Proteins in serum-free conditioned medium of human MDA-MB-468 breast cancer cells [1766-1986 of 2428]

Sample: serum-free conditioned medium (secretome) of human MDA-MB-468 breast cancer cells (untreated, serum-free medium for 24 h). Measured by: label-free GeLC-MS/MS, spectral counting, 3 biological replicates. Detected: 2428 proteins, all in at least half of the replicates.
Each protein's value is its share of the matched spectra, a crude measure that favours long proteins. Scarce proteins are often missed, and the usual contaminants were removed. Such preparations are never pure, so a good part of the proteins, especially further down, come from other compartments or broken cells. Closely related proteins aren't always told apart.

rank	gene	name	share (ppm)	detected in	usual location
1766	GLA	Alpha-galactosidase A	66	3/3	lysosome
1767	DCK	Deoxycytidine kinase	66	3/3	nucleus
1768	RAB3D	Ras-related protein Rab-3D	66	3/3	cell membrane
1769	SEC24A	Protein transport protein Sec24A	66	3/3	cytoplasmic vesicle and copii-coated vesicle membrane
1770	PDXP	Chronophin	66	3/3	cytoplasm and cytosol
1771	SMU1	WD40 repeat-containing protein SMU1	66	3/3	cytoplasm and nucleus
1772	SEC14L2/SEC14L3	SEC14-like protein 2	66	3/3	cytoplasm and nucleus
1773	CDC73	Parafibromin	66	3/3	nucleus
1774	BCLAF1	Bcl-2-associated transcription factor 1	66	3/3	cytoplasm and nucleus
1775	HINT2	Adenosine 5'-monophosphoramidase HINT2	66	3/3	mitochondrion
1776	NOP2	28S rRNA (cytosine(4447)-C(5))-methyltransferase	64	2/3	nucleus and nucleolus
1777	EML3	Echinoderm microtubule-associated protein-like 3	64	2/3	cytoplasm and cytoskeleton
1778	STAU1	Double-stranded RNA-binding protein Staufen homolog 1	64	2/3	cytoplasm and rough endoplasmic reticulum
1779	MEGF8	Multiple epidermal growth factor-like domains protein 8	64	2/3	membrane
1780	UFD1	Ubiquitin recognition factor in ER-associated degradation protein 1	64	2/3	nucleus and cytoplasm
1781	RPUSD2	Pseudouridylate synthase RPUSD2	64	3/3	
1782	CXCL16	C-X-C motif chemokine 16	64	3/3	cell membrane and secreted
1783	FERMT2	Fermitin family homolog 2	62	3/3	cytoplasm and cell cortex
1784	HEBP1	Heme-binding protein 1	62	3/3	cytoplasm
1785	GORASP2	Golgi reassembly-stacking protein 2	62	3/3	Golgi and endoplasmic reticulum
1786	VSTM2L	V-set and transmembrane domain-containing protein 2-like protein	62	3/3	
1787	TGFB1	Transforming growth factor beta-1 proprotein	62	3/3	secreted and extracellular space
1788	NCCRP1	F-box only protein 50	62	3/3	cytoplasm
1789	RTN3	Reticulon-3	62	3/3	endoplasmic reticulum and Golgi
1790	NT5C	5'(3')-deoxyribonucleotidase, cytosolic type	62	3/3	cytoplasm
1791	SMARCC1	SWI/SNF complex subunit SMARCC1	62	3/3	nucleus and cytoplasm
1792	MOB1A	MOB kinase activator 1A	62	3/3	
1793	ARF4	ADP-ribosylation factor 4	62	3/3	Golgi and membrane
1794	DNASE1L1	Deoxyribonuclease-1-like 1	62	3/3	endoplasmic reticulum
1795	VPS4A	Vacuolar protein sorting-associated protein 4A	62	3/3	late endosome membrane and midbody
1796	SNAPIN	SNARE-associated protein Snapin	62	3/3	membrane and cytoplasm
1797	TSPAN9	Tetraspanin-9	62	3/3	membrane
1798	DKC1	H/ACA ribonucleoprotein complex subunit DKC1	62	3/3	nucleus and nucleolus
1799	CSNK2B	Casein kinase II subunit beta	62	3/3	nucleus
1800	NIBAN1	Protein Niban 1	62	3/3	cytoplasm and membrane
1801	DPYSL3	Dihydropyrimidinase-related protein 3	62	3/3	cytoplasm and cell projection
1802	CEP164	Centrosomal protein of 164 kDa	62	3/3	cytoplasm and cytoskeleton
1803	SLC38A1	Sodium-coupled neutral amino acid symporter 1	62	3/3	cell membrane
1804	LUM	Lumican	62	3/3	secreted and extracellular space
1805	SEC23A	Protein transport protein Sec23A	62	3/3	cytoplasmic vesicle and copii-coated vesicle membrane
1806	NAA10/NAA11	N-alpha-acetyltransferase 10	62	3/3	cytoplasm and nucleus
1807	EIF2B2	Translation initiation factor eIF2B subunit beta	62	3/3	cytoplasm and cytosol
1808	POMGNT1	Protein O-linked-mannose beta-1,2-N-acetylglucosaminyltransferase 1	62	3/3	Golgi
1809	RIDA	2-iminobutanoate/2-iminopropanoate deaminase	62	3/3	cytoplasm and nucleus
1810	AK6	Adenylate kinase isoenzyme 6	62	3/3	cytoplasm and nucleus
1811	TRMT1	tRNA (guanine(26)-N(2))-dimethyltransferase	61	2/3	mitochondrion and nucleus
1812	SHMT1	Serine hydroxymethyltransferase, cytosolic	61	2/3	cytoplasm
1813	GAPVD1	GTPase-activating protein and VPS9 domain-containing protein 1	61	2/3	membrane and endosome
1814	PEF1	Peflin	61	2/3	cytoplasm and endoplasmic reticulum
1815	HSPBP1	Hsp70-binding protein 1	61	2/3	
1816	PCSK1N/CD93	ProSAAS	61	2/3	secreted and Golgi
1817	RPL23A	Large ribosomal subunit protein uL23	61	2/3	cytoplasm and nucleus
1818	LYPLA1	Acyl-protein thioesterase 1	61	2/3	cytoplasm and cell membrane
1819	USP15	Ubiquitin carboxyl-terminal hydrolase 15	61	3/3	cytoplasm and nucleus
1820	NLGN2/NLGN4Y/NLGN3/…	Neuroligin-2	61	3/3	cell membrane and postsynaptic cell membrane
1821	ZC3H18	Zinc finger CCCH domain-containing protein 18	61	3/3	nucleus
1822	SUPT6H	Transcription elongation factor SPT6	61	3/3	nucleus
1823	PLSCR3	Phospholipid scramblase 3	61	3/3	mitochondrion and nucleus
1824	RAP1GDS1	Rap1 GTPase-GDP dissociation stimulator 1	59	2/3	cytoplasm and cytosol
1825	PAK1IP1	p21-activated protein kinase-interacting protein 1	59	2/3	nucleus and nucleolus
1826	RPL21	Large ribosomal subunit protein eL21	58	3/3	cytoplasm and cytosol
1827	ARFGAP2	ADP-ribosylation factor GTPase-activating protein 2	58	3/3	cytoplasm and Golgi
1828	MB	Myoglobin	58	3/3	cytoplasm and sarcoplasm
1829	LSM3	U6 snRNA-associated Sm-like protein LSm3	58	3/3	nucleus
1830	S100A2	Protein S100-A2	58	3/3	
1831	TPBG	Trophoblast glycoprotein	58	3/3	cell membrane
1832	SF3B4	Splicing factor 3B subunit 4	58	3/3	nucleus
1833	NUDCD2	NudC domain-containing protein 2	58	3/3	chromosome and centromere
1834	ARRB1	Beta-arrestin-1	58	3/3	cytoplasm and nucleus
1835	RPL22	Large ribosomal subunit protein eL22	58	3/3	cytoplasm
1836	NUDT2	Bis(5'-nucleosyl)-tetraphosphatase [asymmetrical]	58	3/3	
1837	UBL5	Ubiquitin-like protein 5	58	3/3	cytoplasm and nucleus
1838	NUP93	Nuclear pore complex protein Nup93	58	3/3	nucleus and nuclear pore complex
1839	POLR2E	DNA-directed RNA polymerases I, II, and III subunit RPABC1	58	3/3	nucleus and nucleolus
1840	RPN1	Dolichyl-diphosphooligosaccharide--protein glycosyltransferase subunit 1	58	3/3	endoplasmic reticulum and melanosome
1841	RBM3	RNA-binding protein 3	58	3/3	nucleus and cytoplasm
1842	RSF1	Remodeling and spacing factor 1	58	3/3	nucleus
1843	S100P	Protein S100-P	58	3/3	nucleus and cytoplasm
1844	ITFG1	T-cell immunomodulatory protein	58	3/3	secreted and membrane
1845	UBE2L6	Ubiquitin/ISG15-conjugating enzyme E2 L6	58	3/3	
1846	SLC6A9	Sodium- and chloride-dependent glycine transporter 1	58	3/3	cell membrane
1847	CFAP47	Cilia- and flagella-associated protein 47	58	3/3	cytoplasm and cytoskeleton
1848	NUDT1	Oxidized purine nucleoside triphosphate hydrolase	58	3/3	cytoplasm and cytosol
1849	CAMK2G	Calcium/calmodulin-dependent protein kinase type II subunit gamma	58	3/3	sarcoplasmic reticulum membrane
1850	PKP2	Plakophilin-2	57	2/3	nucleus and cell junction
1851	TYMS	Thymidylate synthase	57	2/3	nucleus and cytoplasm
1852	CLINT1	Clathrin interactor 1	57	2/3	cytoplasm and perinuclear region
1853	CAPN7	Calpain-7	57	2/3	nucleus
1854	RBBP9	Serine hydrolase RBBP9	57	2/3	
1855	RAB25	Ras-related protein Rab-25	57	2/3	cell membrane and cytoplasmic vesicle
1856	DHX16	Pre-mRNA-splicing factor ATP-dependent RNA helicase DHX16	57	3/3	nucleus and nucleoplasm
1857	KIAA0319L	Dyslexia-associated protein KIAA0319-like protein	57	3/3	cytoplasmic granule membrane and Golgi
1858	PSIP1	PC4 and SFRS1-interacting protein	57	3/3	nucleus
1859	PPP2R5D	Serine/threonine-protein phosphatase 2A 56 kDa regulatory subunit delta isoform	57	3/3	cytoplasm and nucleus
1860	PSMG2	Proteasome assembly chaperone 2	57	3/3	nucleus
1861	TIMM9	Mitochondrial import inner membrane translocase subunit Tim9	57	3/3	mitochondrion
1862	NPLOC4	Nuclear protein localization protein 4 homolog	57	3/3	cytoplasm and cytosol
1863	NR2C2AP	Nuclear receptor 2C2-associated protein	57	3/3	nucleus
1864	CHMP4B	Charged multivesicular body protein 4b	57	3/3	cytoplasm and cytosol
1865	PDE12	2',5'-phosphodiesterase 12	57	3/3	mitochondrion
1866	FAM234A	Protein FAM234A	57	3/3	membrane
1867	PRKAR1B	cAMP-dependent protein kinase type I-beta regulatory subunit	57	3/3	cell membrane
1868	GRWD1	Glutamate-rich WD repeat-containing protein 1	57	3/3	nucleus and nucleolus
1869	LYZ	Lysozyme C	57	3/3	secreted
1870	CFDP1	Craniofacial development protein 1	57	3/3	chromosome and centromere
1871	SF3A2	Splicing factor 3A subunit 2	57	3/3	nucleus
1872	UBAP2L	Ubiquitin-associated protein 2-like	57	3/3	nucleus and chromosome
1873	SEMA3A	Semaphorin-3A	57	3/3	secreted
1874	YTHDF2	YTH domain-containing family protein 2	57	3/3	cytoplasm and cytosol
1875	NCSTN	Nicastrin	57	3/3	membrane and cytoplasmic vesicle membrane
1876	LSS	Lanosterol synthase	56	2/3	endoplasmic reticulum
1877	EIPR1	EARP and GARP complex-interacting protein 1	55	2/3	Golgi
1878	RPS23	Small ribosomal subunit protein uS12	55	2/3	cytoplasm and cytosol
1879	COX5A	Cytochrome c oxidase subunit 5A, mitochondrial	55	2/3	mitochondrion
1880	SORD	Sorbitol dehydrogenase	55	2/3	mitochondrion and cell projection
1881	USP39	Ubiquitin carboxyl-terminal hydrolase 39	53	3/3	nucleus
1882	CHD4/CHD5	Chromodomain-helicase-DNA-binding protein 4	53	3/3	nucleus and cytoplasm
1883	QPCT	Glutaminyl-peptide cyclotransferase	53	3/3	secreted
1884	FN3KRP	Ketosamine-3-kinase	53	3/3	
1885	SRC/HCK	Proto-oncogene tyrosine-protein kinase Src	53	3/3	cell membrane and mitochondrion
1886	MDN1/NF1	Midasin	53	3/3	nucleus and nucleolus
1887	ITGA2	Integrin alpha-2	53	3/3	membrane
1888	SRSF5	Serine/arginine-rich splicing factor 5	53	3/3	nucleus
1889	DDB2	DNA damage-binding protein 2	53	3/3	nucleus and chromosome
1890	DNM1L	Dynamin-1-like protein	53	3/3	cytoplasm and cytosol
1891	RPL26	Large ribosomal subunit protein uL24	53	3/3	cytoplasm
1892	UBE2S	Ubiquitin-conjugating enzyme E2 S	53	3/3	
1893	ACP3	Prostatic acid phosphatase	53	3/3	secreted and cell membrane
1894	CDC5L	Cell division cycle 5-like protein	53	3/3	nucleus and cytoplasm
1895	NDRG3	Protein NDRG3	53	3/3	
1896	GBP1/GBP3	Guanylate-binding protein 1	53	3/3	cytoplasmic vesicle membrane and Golgi
1897	KLK9	Kallikrein-9	53	3/3	secreted
1898	PURA	Transcriptional activator protein Pur-alpha	53	3/3	nucleus
1899	KMT2C	Histone-lysine N-methyltransferase 2C	53	3/3	nucleus
1900	SRP14	Signal recognition particle 14 kDa protein	53	3/3	cytoplasm
1901	TM9SF2	Transmembrane 9 superfamily member 2	53	3/3	endosome membrane and Golgi
1902	SLC4A1AP	Kanadaptin	53	3/3	nucleus and cytoplasm
1903	PRP4K	Serine/threonine-protein kinase PRP4 homolog	53	3/3	nucleus and chromosome
1904	PDCL3	Phosducin-like protein 3	53	3/3	cytoplasm and perinuclear region
1905	DDX39A	ATP-dependent RNA helicase DDX39A	53	3/3	nucleus and cytoplasm
1906	FMR1	Fragile X messenger ribonucleoprotein 1	53	2/3	cytoplasm and cytoplasmic ribonucleoprotein granule
1907	STX4	Syntaxin-4	52	2/3	cell membrane and cell projection
1908	PPID	Peptidyl-prolyl cis-trans isomerase D	52	2/3	cytoplasm and nucleus
1909	BRCC3	Lys-63-specific deubiquitinase BRCC36	52	2/3	nucleus and cytoplasm
1910	SMAP1	Stromal membrane-associated protein 1	52	2/3	cell membrane
1911	SCRN2	Secernin-2	52	2/3	
1912	TOP2B	DNA topoisomerase 2-beta	52	2/3	nucleus and nucleolus
1913	CFL2	Cofilin-2	52	2/3	nucleus and cytoplasm
1914	KIN	DNA/RNA-binding protein KIN17	52	2/3	nucleus and cytoplasm
1915	SGCE	Epsilon-sarcoglycan	52	2/3	cell membrane and sarcolemma
1916	GLTP	Glycolipid transfer protein	52	2/3	cytoplasm
1917	DUSP3	Dual specificity protein phosphatase 3	52	2/3	nucleus and cytoplasm
1918	NRBP1	Nuclear receptor-binding protein	52	2/3	cytoplasm and cell cortex
1919	COX6B1	Cytochrome c oxidase subunit 6B1	51	2/3	mitochondrion
1920	TOR1B	Torsin-1B	51	2/3	endoplasmic reticulum and nucleus
1921	EMD	Emerin	51	2/3	nucleus
1922	KPNA3	Importin subunit alpha-4	50	2/3	cytoplasm and nucleus
1923	TK1	Thymidine kinase, cytosolic	50	2/3	cytoplasm
1924	SNRPA1	U2 small nuclear ribonucleoprotein A'	50	2/3	nucleus
1925	GNPTG	N-acetylglucosamine-1-phosphotransferase subunit gamma	50	2/3	secreted and Golgi
1926	ACP2	Lysosomal acid phosphatase	50	2/3	lysosome
1927	SF1	Splicing factor 1	50	2/3	nucleus
1928	KPNA1	Importin subunit alpha-5	50	2/3	cytoplasm and nucleus
1929	FARP1	FERM, ARHGEF and pleckstrin domain-containing protein 1	50	2/3	cell membrane and synapse
1930	TMA7	Translation machinery-associated protein 7	50	3/3	
1931	ANLN	Anillin	50	3/3	nucleus and cytoplasm
1932	C1QTNF3	Complement C1q tumor necrosis factor-related protein 3	50	3/3	secreted
1933	PKN2	Serine/threonine-protein kinase N2	50	3/3	cytoplasm and nucleus
1934	NSUN2	RNA cytosine C(5)-methyltransferase NSUN2	50	3/3	nucleus and nucleolus
1935	SRRT	Serrate RNA effector molecule homolog	50	3/3	nucleus and nucleoplasm
1936	CDON	Cell adhesion molecule-related/down-regulated by oncogenes	50	3/3	cell membrane
1937	IMPDH1	Inosine-5'-monophosphate dehydrogenase 1	50	3/3	cytoplasm and nucleus
1938	DTD1	D-aminoacyl-tRNA deacylase 1	50	3/3	nucleus and cytoplasm
1939	RPL31	Large ribosomal subunit protein eL31	50	3/3	cytoplasm
1940	RPS26/RPS26P11	Small ribosomal subunit protein eS26	50	3/3	cytoplasm and cytosol
1941	AXL	Tyrosine-protein kinase receptor UFO	50	3/3	cell membrane
1942	LRIG1	Leucine-rich repeats and immunoglobulin-like domains protein 1	50	3/3	cell membrane
1943	PPP6R3	Serine/threonine-protein phosphatase 6 regulatory subunit 3	48	2/3	cytoplasm and nucleus
1944	YBX3	Y-box-binding protein 3	48	2/3	cytoplasm and nucleus
1945	PRPF4	U4/U6 small nuclear ribonucleoprotein Prp4	48	2/3	nucleus
1946	ATP6V1H	V-type proton ATPase subunit H	48	2/3	cytoplasmic vesicle and clathrin-coated vesicle membrane
1947	ME2	NAD-dependent malic enzyme, mitochondrial	48	2/3	mitochondrion
1948	CASP8	Caspase-8	48	2/3	cytoplasm and nucleus
1949	PCDHB2/PCDHB16/PCDHB8/…	Protocadherin beta-2	48	3/3	cell membrane
1950	CTNNBL1	Beta-catenin-like protein 1	48	3/3	nucleus and cytoplasm
1951	UCK2	Uridine-cytidine kinase 2	48	3/3	
1952	UBA6	Ubiquitin-like modifier-activating enzyme 6	48	3/3	
1953	CYB5R2	NADH-cytochrome b5 reductase 2	48	3/3	
1954	MYLK	Myosin light chain kinase, smooth muscle	48	3/3	cytoplasm and cell projection
1955	FNBP1L	Formin-binding protein 1-like	48	3/3	cytoplasm and cytoskeleton
1956	DNAJC13	DnaJ homolog subfamily C member 13	48	3/3	early endosome and early endosome membrane
1957	B4GALT3	Beta-1,4-galactosyltransferase 3	48	3/3	Golgi
1958	HDGFL2	Hepatoma-derived growth factor-related protein 2	48	3/3	nucleus and cytoplasm
1959	SYNE2	Nesprin-2	48	3/3	nucleus and sarcoplasmic reticulum membrane
1960	PNN	Pinin	48	3/3	nucleus and cell junction
1961	ELP1	Elongator complex protein 1	48	3/3	cytoplasm and nucleus
1962	RAB35/RAB30/RAB37	Ras-related protein Rab-35	48	3/3	cell membrane and membrane
1963	QSOX2	Sulfhydryl oxidase 2	47	2/3	membrane and secreted
1964	OGFR	Opioid growth factor receptor	47	2/3	cytoplasm and nucleus
1965	ICAM5	Intercellular adhesion molecule 5	47	2/3	membrane
1966	ZYX	Zyxin	47	2/3	cytoplasm and cytoskeleton
1967	RPL13	Large ribosomal subunit protein eL13	46	2/3	cytoplasm
1968	TMED9	Transmembrane emp24 domain-containing protein 9	46	2/3	endoplasmic reticulum and Golgi
1969	COG4	Conserved oligomeric Golgi complex subunit 4	46	2/3	cytoplasm and cytosol
1970	APOE	Apolipoprotein E	46	2/3	secreted and extracellular space
1971	GABARAP	Gamma-aminobutyric acid receptor-associated protein	46	2/3	cytoplasmic vesicle and autophagosome membrane
1972	GALM	Galactose mutarotase	46	2/3	cytoplasm
1973	HABP2	Factor VII-activating protease	46	2/3	secreted
1974	VAMP3	Vesicle-associated membrane protein 3	44	3/3	early endosome membrane and recycling endosome membrane
1975	LSM4	U6 snRNA-associated Sm-like protein LSm4	44	3/3	nucleus
1976	MIX23	Protein MIX23	44	3/3	
1977	EFNB3	Ephrin-B3	44	3/3	membrane
1978	ARL6IP5	PRA1 family protein 3	44	3/3	endoplasmic reticulum and cell membrane
1979	LYPLA2	Acyl-protein thioesterase 2	44	3/3	cytoplasm
1980	CPSF2	Cleavage and polyadenylation specificity factor subunit 2	44	3/3	nucleus
1981	ITGB6	Integrin beta-6	44	3/3	cell membrane and cell junction
1982	UBQLN1	Ubiquilin-1	44	3/3	cytoplasm and nucleus
1983	DCUN1D1	DCN1-like protein 1	44	3/3	nucleus and cytoplasm
1984	FHL3	Four and a half LIM domains protein 3	44	3/3	nucleus and cytoplasm
1985	UGDH	UDP-glucose 6-dehydrogenase	44	3/3	
1986	RTCA	RNA 3'-terminal phosphate cyclase	44	3/3	nucleus and nucleoplasm